Title: A0A0D9SEF0 Ribosomal_L18e/L15P domain-containing protein, Chlorocebus sabaeus

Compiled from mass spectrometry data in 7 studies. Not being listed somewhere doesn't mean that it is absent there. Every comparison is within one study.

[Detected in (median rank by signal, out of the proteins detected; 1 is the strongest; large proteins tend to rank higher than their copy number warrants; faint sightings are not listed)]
COS-7 cells	#30 of 7900 (1 study)
Vero E6 cells	#70 of 5100 (2 studies, 59 to 81)
Vero E6 cells (Chlorocebus sabaeus with Severe acute respiratory syndrome coronavirus 2)	#120 of 2900 (6 studies, 66 to 180)